== Felis catus TCEB1, Elongin-C [F8V3I9] ==

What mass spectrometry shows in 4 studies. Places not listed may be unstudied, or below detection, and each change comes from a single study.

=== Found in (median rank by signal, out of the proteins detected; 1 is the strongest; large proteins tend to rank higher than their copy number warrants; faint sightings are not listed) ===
  skeletal muscle: no. 460 of 2100 (1 study)
  oocytes: no. 1100 of 3200 (1 study)
  brain: no. 860 of 1300 (1 study)
  renal medulla: no. 1300 of 2400 (1 study)
  renal cortex: no. 1500 of 2600 (1 study)